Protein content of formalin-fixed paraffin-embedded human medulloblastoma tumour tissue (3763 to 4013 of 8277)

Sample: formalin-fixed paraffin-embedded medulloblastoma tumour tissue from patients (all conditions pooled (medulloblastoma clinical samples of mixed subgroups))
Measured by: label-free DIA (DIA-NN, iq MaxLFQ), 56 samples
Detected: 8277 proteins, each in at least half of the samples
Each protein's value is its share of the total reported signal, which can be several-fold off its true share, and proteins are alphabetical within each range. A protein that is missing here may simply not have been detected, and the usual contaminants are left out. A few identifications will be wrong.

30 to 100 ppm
{"Gene": "ACADS", "Name": "Short-chain specific acyl-CoA dehydrogenase, mitochondrial"}
{"Gene": "ACSL6", "Name": "Long-chain-fatty-acid--CoA ligase 6"}
{"Gene": "ADGRL1", "Name": "Adhesion G protein-coupled receptor L1"}
{"Gene": "ADGRL3", "Name": "Adhesion G protein-coupled receptor L3"}
{"Gene": "AFF4", "Name": "AF4/FMR2 family member 4"}
{"Gene": "AGPAT5", "Name": "1-acyl-sn-glycerol-3-phosphate acyltransferase epsilon"}
{"Gene": "AHCYL2", "Name": "Adenosylhomocysteinase 3"}
{"Gene": "AKT2", "Name": "RAC-beta serine/threonine-protein kinase"}
{"Gene": "AKT3", "Name": "RAC-gamma serine/threonine-protein kinase"}
{"Gene": "ALG11", "Name": "GDP-Man:Man(3)GlcNAc(2)-PP-Dol alpha-1,2-mannosyltransferase"}
{"Gene": "ALG12", "Name": "Dol-P-Man:Man(7)GlcNAc(2)-PP-Dol alpha-1,6-mannosyltransferase"}
{"Gene": "ALG2", "Name": "Alpha-1,3/1,6-mannosyltransferase ALG2"}
{"Gene": "ALMS1", "Name": "Centrosome-associated protein ALMS1"}
{"Gene": "AMDHD2", "Name": "N-acetylglucosamine-6-phosphate deacetylase"}
{"Gene": "ANAPC1", "Name": "Anaphase-promoting complex subunit 1"}
{"Gene": "ANKRD28", "Name": "Serine/threonine-protein phosphatase 6 regulatory ankyrin repeat subunit A"}
{"Gene": "ANPEP", "Name": "Aminopeptidase N"}
{"Gene": "APBB1", "Name": "Amyloid beta precursor protein binding family B member 1"}
{"Gene": "ARHGAP5", "Name": "Rho GTPase-activating protein 5"}
{"Gene": "ARHGEF11", "Name": "Rho guanine nucleotide exchange factor 11"}
{"Gene": "ARRB2", "Name": "Beta-arrestin-2"}
{"Gene": "ASCC3", "Name": "Activating signal cointegrator 1 complex subunit 3"}
{"Gene": "ATP2A3", "Name": "Sarcoplasmic/endoplasmic reticulum calcium ATPase 3"}
{"Gene": "AUTS2", "Name": "Autism susceptibility gene 2 protein"}
{"Gene": "BCAM", "Name": "Basal cell adhesion molecule"}
{"Gene": "BCAR1", "Name": "Breast cancer anti-estrogen resistance protein 1"}
{"Gene": "BCCIP", "Name": "BRCA2 and CDKN1A-interacting protein"}
{"Gene": "BCL7C", "Name": "B-cell CLL/lymphoma 7 protein family member C"}
{"Gene": "BOD1L1", "Name": "Biorientation of chromosomes in cell division protein 1-like 1"}
{"Gene": "BOLA1", "Name": "BolA-like protein 1"}
{"Gene": "BORCS5", "Name": "BLOC-1-related complex subunit 5"}
{"Gene": "BRCC3", "Name": "Lys-63-specific deubiquitinase BRCC36"}
{"Gene": "BRD8", "Name": "Bromodomain-containing protein 8"}
{"Gene": "BRIX1", "Name": "Ribosome biogenesis protein BRX1 homolog"}
{"Gene": "BRMS1L", "Name": "Breast cancer metastasis-suppressor 1-like protein"}
{"Gene": "BTBD17", "Name": "BTB/POZ domain-containing protein 17"}
{"Gene": "C11orf98", "Name": "Uncharacterized protein C11orf98"}
{"Gene": "CACYBP", "Name": "Calcyclin-binding protein"}
{"Gene": "CAPN5", "Name": "Calpain-5"}
{"Gene": "CBL", "Name": "E3 ubiquitin-protein ligase CBL"}
{"Gene": "CCDC88C", "Name": "Protein Daple"}
{"Gene": "CD14", "Name": "Monocyte differentiation antigen CD14"}
{"Gene": "CD276", "Name": "CD276 antigen"}
{"Gene": "CERK", "Name": "Ceramide kinase"}
{"Gene": "CERT1", "Name": "Ceramide transfer protein"}
{"Gene": "CHCHD6", "Name": "MICOS complex subunit MIC25"}
{"Gene": "CHD1L", "Name": "Chromodomain-helicase-DNA-binding protein 1-like"}
{"Gene": "CHMP2B", "Name": "Charged multivesicular body protein 2b"}
{"Gene": "CHMP6", "Name": "Charged multivesicular body protein 6"}
{"Gene": "CIAO3", "Name": "Cytosolic iron-sulfur assembly component 3"}
{"Gene": "CLVS1", "Name": "Clavesin-1"}
{"Gene": "CNOT10", "Name": "CCR4-NOT transcription complex subunit 10"}
{"Gene": "CNOT7", "Name": "CCR4-NOT transcription complex subunit 7"}
{"Gene": "COG7", "Name": "Conserved oligomeric Golgi complex subunit 7"}
{"Gene": "COX7A2L", "Name": "Cytochrome c oxidase subunit 7A2-like, mitochondrial"}
{"Gene": "CPPED1", "Name": "Serine/threonine-protein phosphatase CPPED1"}
{"Gene": "CPXM1", "Name": "Probable carboxypeptidase X1"}
{"Gene": "CTDSPL2", "Name": "CTD small phosphatase-like protein 2"}
{"Gene": "D2HGDH", "Name": "D-2-hydroxyglutarate dehydrogenase, mitochondrial"}
{"Gene": "DDX24", "Name": "ATP-dependent RNA helicase DDX24"}
{"Gene": "DDX47", "Name": "Probable ATP-dependent RNA helicase DDX47"}
{"Gene": "DDX49", "Name": "Probable ATP-dependent RNA helicase DDX49"}
{"Gene": "DDX52", "Name": "Probable ATP-dependent RNA helicase DDX52"}
{"Gene": "DGKB", "Name": "Diacylglycerol kinase beta"}
{"Gene": "DHX29", "Name": "ATP-dependent RNA helicase DHX29"}
{"Gene": "DHX37", "Name": "Probable ATP-dependent RNA helicase DHX37"}
{"Gene": "DHX57", "Name": "Putative ATP-dependent RNA helicase DHX57"}
{"Gene": "DSN1", "Name": "Kinetochore-associated protein DSN1 homolog"}
{"Gene": "DYRK1A", "Name": "Dual specificity tyrosine-phosphorylation-regulated kinase 1A"}
{"Gene": "ELN", "Name": "Elastin"}
{"Gene": "EML2", "Name": "Echinoderm microtubule-associated protein-like 2"}
{"Gene": "EMSY", "Name": "BRCA2-interacting transcriptional repressor EMSY"}
{"Gene": "EPB41L5", "Name": "Band 4.1-like protein 5"}
{"Gene": "ERLIN2", "Name": "Erlin-2"}
{"Gene": "FAM114A1", "Name": "Protein NOXP20"}
{"Gene": "FBXO3", "Name": "F-box only protein 3"}
{"Gene": "FBXO38", "Name": "F-box only protein 38"}
{"Gene": "FCSK", "Name": "L-fucose kinase"}
{"Gene": "FGF2", "Name": "Fibroblast growth factor 2"}
{"Gene": "FHIT", "Name": "Bis(5'-adenosyl)-triphosphatase"}
{"Gene": "FNBP1", "Name": "Formin-binding protein 1"}
{"Gene": "GALC", "Name": "Galactocerebrosidase"}
{"Gene": "GATB", "Name": "Glutamyl-tRNA(Gln) amidotransferase subunit B, mitochondrial"}
{"Gene": "GET4", "Name": "Golgi to ER traffic protein 4 homolog"}
{"Gene": "GGA1", "Name": "ADP-ribosylation factor-binding protein GGA1"}
{"Gene": "GMEB1", "Name": "Glucocorticoid modulatory element-binding protein 1"}
{"Gene": "GMPR2", "Name": "GMP reductase 2"}
{"Gene": "GNG12", "Name": "Guanine nucleotide-binding protein G(I)/G(S)/G(O) subunit gamma-12"}
{"Gene": "GOLGA3", "Name": "Golgin subfamily A member 3"}
{"Gene": "GOLM2", "Name": "Protein GOLM2"}
{"Gene": "GORASP2", "Name": "Golgi reassembly-stacking protein 2"}
{"Gene": "GOSR2", "Name": "Golgi SNAP receptor complex member 2"}
{"Gene": "GP1BB", "Name": "Platelet glycoprotein Ib beta chain"}
{"Gene": "GPATCH11", "Name": "G patch domain-containing protein 11"}
{"Gene": "GPM6B", "Name": "Neuronal membrane glycoprotein M6-b"}
{"Gene": "GPX7", "Name": "Glutathione peroxidase 7"}
{"Gene": "HARS2", "Name": "Histidine--tRNA ligase, mitochondrial"}
{"Gene": "HAUS5", "Name": "HAUS augmin-like complex subunit 5"}
{"Gene": "HBS1L", "Name": "HBS1-like protein"}
{"Gene": "HOMER3", "Name": "Homer protein homolog 3"}
{"Gene": "HSDL2", "Name": "Hydroxysteroid dehydrogenase-like protein 2"}
{"Gene": "HSPA14", "Name": "Heat shock 70 kDa protein 14"}
{"Gene": "IGF2BP3", "Name": "Insulin-like growth factor 2 mRNA-binding protein 3"}
{"Gene": "IGF2R", "Name": "Cation-independent mannose-6-phosphate receptor"}
{"Gene": "IGFBP7", "Name": "Insulin-like growth factor-binding protein 7"}
{"Gene": "IGLV1-51", "Name": "Immunoglobulin lambda variable 1-51"}
{"Gene": "IMP4", "Name": "U3 small nucleolar ribonucleoprotein protein IMP4"}
{"Gene": "INPP1", "Name": "Inositol polyphosphate 1-phosphatase"}
{"Gene": "ISLR", "Name": "Immunoglobulin superfamily containing leucine-rich repeat protein"}
{"Gene": "ITCH", "Name": "E3 ubiquitin-protein ligase Itchy homolog"}
{"Gene": "KATNAL1", "Name": "Katanin p60 ATPase-containing subunit A-like 1"}
{"Gene": "KBTBD6", "Name": "Kelch repeat and BTB domain-containing protein 6"}
{"Gene": "KDSR", "Name": "3-ketodihydrosphingosine reductase"}
{"Gene": "KIF21A", "Name": "Kinesin-like protein KIF21A"}
{"Gene": "KLF12", "Name": "Krueppel-like factor 12"}
{"Gene": "KLHL42", "Name": "Kelch-like protein 42"}
{"Gene": "LEO1", "Name": "RNA polymerase-associated protein LEO1"}
{"Gene": "LIMCH1", "Name": "LIM and calponin homology domains-containing protein 1"}
{"Gene": "LIX1L", "Name": "LIX1-like protein"}
{"Gene": "MAPRE2", "Name": "Microtubule-associated protein RP/EB family member 2"}
{"Gene": "MAX", "Name": "Protein max"}
{"Gene": "MBD1", "Name": "Methyl-CpG-binding domain protein 1"}
{"Gene": "METTL14", "Name": "N(6)-adenosine-methyltransferase non-catalytic subunit METTL14"}
{"Gene": "MID1", "Name": "E3 ubiquitin-protein ligase Midline-1"}
{"Gene": "MLLT1", "Name": "Protein ENL"}
{"Gene": "MMAA", "Name": "Methylmalonic aciduria type A protein, mitochondrial"}
{"Gene": "MMTAG2", "Name": "Multiple myeloma tumor-associated protein 2"}
{"Gene": "MOB1B/MOB1A", "Name": "MOB kinase activator 1B"}
{"Gene": "MOB3A", "Name": "MOB kinase activator 3A"}
{"Gene": "MOCS2", "Name": "Molybdopterin synthase sulfur carrier subunit"}
{"Gene": "MOV10", "Name": "Helicase MOV-10"}
{"Gene": "MPDZ", "Name": "Multiple PDZ domain protein"}
{"Gene": "MRPS33", "Name": "Small ribosomal subunit protein mS33"}
{"Gene": "MRPS7", "Name": "Small ribosomal subunit protein uS7m"}
{"Gene": "MRPS9", "Name": "Small ribosomal subunit protein uS9m"}
{"Gene": "MSTO1", "Name": "Protein misato homolog 1"}
{"Gene": "MTIF2", "Name": "Translation initiation factor IF-2, mitochondrial"}
{"Gene": "MTMR3", "Name": "Phosphatidylinositol-3,5-bisphosphate 3-phosphatase MTMR3"}
{"Gene": "MTMR9", "Name": "Myotubularin-related protein 9"}
{"Gene": "MVB12B", "Name": "Multivesicular body subunit 12B"}
{"Gene": "MYDGF", "Name": "Myeloid-derived growth factor"}
{"Gene": "MYLK", "Name": "Myosin light chain kinase, smooth muscle"}
{"Gene": "MYO9B", "Name": "Unconventional myosin-IXb"}
{"Gene": "NAB2", "Name": "NGFI-A-binding protein 2"}
{"Gene": "NCAPG", "Name": "Condensin complex subunit 3"}
{"Gene": "NCK1", "Name": "SH2/SH3 adapter protein NCK1"}
{"Gene": "NDUFS5", "Name": "NADH dehydrogenase [ubiquinone] iron-sulfur protein 5"}
{"Gene": "NDUFS8", "Name": "NADH dehydrogenase [ubiquinone] iron-sulfur protein 8, mitochondrial"}
{"Gene": "NLGN3", "Name": "Neuroligin-3"}
{"Gene": "NOB1", "Name": "RNA-binding protein NOB1"}
{"Gene": "NOC4L", "Name": "Nucleolar complex protein 4 homolog"}
{"Gene": "NOL7", "Name": "U3 small nucleolar RNA-associated protein NOL7"}
{"Gene": "NRDE2", "Name": "Nuclear exosome regulator NRDE2"}
{"Gene": "NSMCE3", "Name": "Non-structural maintenance of chromosomes element 3 homolog"}
{"Gene": "NSMCE4A", "Name": "Non-structural maintenance of chromosomes element 4 homolog A"}
{"Gene": "NT5C3B", "Name": "7-methylguanosine phosphate-specific 5'-nucleotidase"}
{"Gene": "NTHL1", "Name": "Endonuclease III-like protein 1"}
{"Gene": "NTM", "Name": "Neurotrimin"}
{"Gene": "P4HA1", "Name": "Prolyl 4-hydroxylase subunit alpha-1"}
{"Gene": "PAK1", "Name": "Serine/threonine-protein kinase PAK 1"}
{"Gene": "PDIA5", "Name": "Protein disulfide-isomerase A5"}
{"Gene": "PDK3", "Name": "[Pyruvate dehydrogenase (acetyl-transferring)] kinase isozyme 3, mitochondrial"}
{"Gene": "PIGT", "Name": "GPI-anchor transamidase component PIGT"}
{"Gene": "PLXDC2", "Name": "Plexin domain-containing protein 2"}
{"Gene": "PLXNB1", "Name": "Plexin-B1"}
{"Gene": "PLXNC1", "Name": "Plexin-C1"}
{"Gene": "POGLUT1", "Name": "Protein O-glucosyltransferase 1"}
{"Gene": "POLR3F", "Name": "DNA-directed RNA polymerase III subunit RPC6"}
{"Gene": "PON1", "Name": "Serum paraoxonase/arylesterase 1"}
{"Gene": "PPFIA1", "Name": "Liprin-alpha-1"}
{"Gene": "PPIL2", "Name": "RING-type E3 ubiquitin-protein ligase PPIL2"}
{"Gene": "PRPH", "Name": "Peripherin"}
{"Gene": "PSMG2", "Name": "Proteasome assembly chaperone 2"}
{"Gene": "PUS1", "Name": "Pseudouridylate synthase 1 homolog"}
{"Gene": "PWP2", "Name": "Periodic tryptophan protein 2 homolog"}
{"Gene": "RAB5B", "Name": "Ras-related protein Rab-5B"}
{"Gene": "RABEPK", "Name": "Rab9 effector protein with kelch motifs"}
{"Gene": "RABGAP1L", "Name": "Rab GTPase-activating protein 1-like"}
{"Gene": "RABGEF1", "Name": "Rab5 GDP/GTP exchange factor"}
{"Gene": "RAPGEF1", "Name": "Rap guanine nucleotide exchange factor 1"}
{"Gene": "RBKS", "Name": "Ribokinase"}
{"Gene": "RBM33", "Name": "RNA-binding protein 33"}
{"Gene": "RBM4B/RBM4", "Name": "RNA-binding protein 4B"}
{"Gene": "RBM5", "Name": "RNA-binding protein 5"}
{"Gene": "RBSN", "Name": "Rabenosyn-5"}
{"Gene": "RCL1", "Name": "RNA 3'-terminal phosphate cyclase-like protein"}
{"Gene": "RCN3", "Name": "Reticulocalbin-3"}
{"Gene": "RFT1", "Name": "Man(5)GlcNAc(2)-PP-dolichol translocation protein RFT1"}
{"Gene": "RGS19", "Name": "Regulator of G-protein signaling 19"}
{"Gene": "RHOG", "Name": "Rho-related GTP-binding protein RhoG"}
{"Gene": "RNF213", "Name": "E3 ubiquitin-protein ligase RNF213"}
{"Gene": "RNF31", "Name": "E3 ubiquitin-protein ligase RNF31"}
{"Gene": "ROCK1", "Name": "Rho-associated protein kinase 1"}
{"Gene": "RRM2B", "Name": "Ribonucleoside-diphosphate reductase subunit M2 B"}
{"Gene": "RXRB", "Name": "Retinoic acid receptor RXR-beta"}
{"Gene": "SBNO1", "Name": "Protein strawberry notch homolog 1"}
{"Gene": "SCAF1", "Name": "Splicing factor, arginine/serine-rich 19"}
{"Gene": "SCFD2", "Name": "Sec1 family domain-containing protein 2"}
{"Gene": "SEC61A1", "Name": "Protein transport protein Sec61 subunit alpha isoform 1"}
{"Gene": "SEC62", "Name": "Translocation protein SEC62"}
{"Gene": "SGF29", "Name": "SAGA-associated factor 29"}
{"Gene": "SGTB", "Name": "Small glutamine-rich tetratricopeptide repeat-containing protein beta"}
{"Gene": "SIK3", "Name": "Serine/threonine-protein kinase SIK3"}
{"Gene": "SLBP", "Name": "Histone RNA hairpin-binding protein"}
{"Gene": "SLC30A7", "Name": "Zinc transporter 7"}
{"Gene": "SMG9", "Name": "Nonsense-mediated mRNA decay factor SMG9"}
{"Gene": "SMN1", "Name": "Survival motor neuron protein"}
{"Gene": "SNTB1", "Name": "Beta-1-syntrophin"}
{"Gene": "SNX29", "Name": "Sorting nexin-29"}
{"Gene": "SNX30", "Name": "Sorting nexin-30"}
{"Gene": "SPART", "Name": "Spartin"}
{"Gene": "SPR", "Name": "Sepiapterin reductase"}
{"Gene": "SRPRA", "Name": "Signal recognition particle receptor subunit alpha"}
{"Gene": "SS18", "Name": "Protein SSXT"}
{"Gene": "SSH3", "Name": "Protein phosphatase Slingshot homolog 3"}
{"Gene": "STAB1", "Name": "Stabilin-1"}
{"Gene": "STX5", "Name": "Syntaxin-5"}
{"Gene": "SULT1A1", "Name": "Sulfotransferase 1A1"}
{"Gene": "SUPT7L", "Name": "STAGA complex 65 subunit gamma"}
{"Gene": "TAOK1", "Name": "Serine/threonine-protein kinase TAO1"}
{"Gene": "TBCEL", "Name": "Tubulin-specific chaperone cofactor E-like protein"}
{"Gene": "TGFB1I1", "Name": "Transforming growth factor beta-1-induced transcript 1 protein"}
{"Gene": "THG1L", "Name": "Probable tRNA(His) guanylyltransferase"}
{"Gene": "THOC5", "Name": "THO complex subunit 5"}
{"Gene": "THSD7A", "Name": "Thrombospondin type-1 domain-containing protein 7A"}
{"Gene": "TLE3", "Name": "Transducin-like enhancer protein 3"}
{"Gene": "TM9SF3", "Name": "Transmembrane 9 superfamily member 3"}
{"Gene": "TMA16", "Name": "Translation machinery-associated protein 16"}
{"Gene": "TMOD1", "Name": "Tropomodulin-1"}
{"Gene": "TOE1", "Name": "Target of EGR1 protein 1"}
{"Gene": "TRAPPC13", "Name": "Trafficking protein particle complex subunit 13"}
{"Gene": "TSPAN9", "Name": "Tetraspanin-9"}
{"Gene": "TTC1", "Name": "Tetratricopeptide repeat protein 1"}
{"Gene": "TTC28", "Name": "Tetratricopeptide repeat protein 28"}
{"Gene": "TTC4", "Name": "Tetratricopeptide repeat protein 4"}
{"Gene": "TTC7B", "Name": "Tetratricopeptide repeat protein 7B"}
{"Gene": "TXNRD2", "Name": "Thioredoxin reductase 2, mitochondrial"}
{"Gene": "UBE4B", "Name": "Ubiquitin conjugation factor E4 B"}
{"Gene": "UHRF2", "Name": "E3 ubiquitin-protein ligase UHRF2"}
{"Gene": "UNC119B", "Name": "Protein unc-119 homolog B"}
{"Gene": "UPF3B", "Name": "Regulator of nonsense transcripts 3B"}
{"Gene": "UTRN", "Name": "Utrophin"}
{"Gene": "VANGL2", "Name": "Vang-like protein 2"}
{"Gene": "VKORC1L1", "Name": "Vitamin K epoxide reductase complex subunit 1-like protein 1"}
{"Gene": "VRK3", "Name": "Serine/threonine-protein kinase VRK3"}
{"Gene": "WDR36", "Name": "WD repeat-containing protein 36"}
{"Gene": "YY2", "Name": "Transcription factor YY2"}
{"Gene": "ZIC4", "Name": "Zinc finger protein ZIC 4"}
{"Gene": "ZNF148", "Name": "Zinc finger protein 148"}
{"Gene": "ZNF318", "Name": "Zinc finger protein 318"}
{"Gene": "ZNF629", "Name": "Zinc finger protein 629"}